## HOG1 (Mitogen-activated protein kinase HOG1) in Saccharomyces cerevisiae

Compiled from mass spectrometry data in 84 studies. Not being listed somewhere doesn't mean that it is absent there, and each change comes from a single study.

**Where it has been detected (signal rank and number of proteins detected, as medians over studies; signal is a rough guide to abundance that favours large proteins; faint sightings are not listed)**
- cultured cells	#880 of 3000 (77 studies, middle half 780 to 1100)
- colonies	#830 of 2500 (1 study)
- meiotic cells	#1000 of 2600 (1 study)

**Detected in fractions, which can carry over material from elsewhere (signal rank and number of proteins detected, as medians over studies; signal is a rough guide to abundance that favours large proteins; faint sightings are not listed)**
- cultured cells, cytosol	#620 of 2600 (1 study)
- cultured cells, soluble fraction	#660 of 2700 (2 studies, 560 to 760)
- cultured cells, nucleus	#840 of 3300 (1 study)
- cultured cells, chromatin	#990 of 4000 (1 study)

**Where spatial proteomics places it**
- cytosol	yeast cells

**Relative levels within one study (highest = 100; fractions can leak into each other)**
- fractions of cultured cells: cytosol 100, 12,000 g pellet 38, 6,000 g pellet 36, 3,000 g pellet 33, down to 78,000 g pellet 3

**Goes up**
- Saccharomyces cerevisiae chemostat cultures at dilution rate 0.2 per hour | nitrogen limitation (C/N 50) vs carbon limitation | 1.9x (n=2)
- Saccharomyces cerevisiae chemostat cultures at dilution rate 0.2 per hour | nitrogen limitation (C/N 115) vs carbon limitation | 2.4x (n=2)
- Saccharomyces cerevisiae anchor-away strain cells | 42 °C for 30 min vs 25 °C, Hsf1-depleted Msn2/4-deleted cells | 2.1x (n=3)
- clarified lysate of Saccharomyces cerevisiae BY4742 cells from log-phase culture | desiccated and rehydrated soluble fraction vs total lysate | 1.8x (n=3)

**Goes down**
- BY4741 yeast cells | NatB catalytic subunit (naa20) knockout vs wild type, both in synthetic complete medium at 30 °C | 1.7x (n=4)

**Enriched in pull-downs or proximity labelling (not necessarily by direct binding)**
- anti-FLAG pull-downs from Saccharomyces cerevisiae cells | Taf2-Flag pull-down vs untagged strain | 2.3x (n=3)

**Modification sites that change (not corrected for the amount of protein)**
- T174 phosphorylation (P32485): Saccharomyces cerevisiae cells grown in SD medium | PKA inhibitor vs untreated, under heat shock | 4.7x lower (n=3)
- T174 phosphorylation (P32485): Saccharomyces cerevisiae cells grown in SD medium | 8 days of starvation vs exponential growth, both untreated | quantified only in exponential untreated (n=3)
- T174 phosphorylation (P32485): Saccharomyces cerevisiae cells grown in SD medium | heat shock vs exponential growth, both untreated | 5.4x lower (n=3)
- T174 phosphorylation (P32485): Saccharomyces cerevisiae wild-type cells grown in synthetic dextrose complete medium | nitrogen starvation vs exponential growth, wild type | 2.2x lower (n=6)
- Y176 phosphorylation (P32485): Saccharomyces cerevisiae cells grown in synthetic dextrose complete medium | rim15 deletion vs wild type, both treated with rapamycin for 1 h | 1.8x higher (n=3)
- Y176 phosphorylation (P32485): Saccharomyces cerevisiae cells grown in SD medium | 8 days of starvation vs exponential growth, both untreated | 3.9x lower (n=3)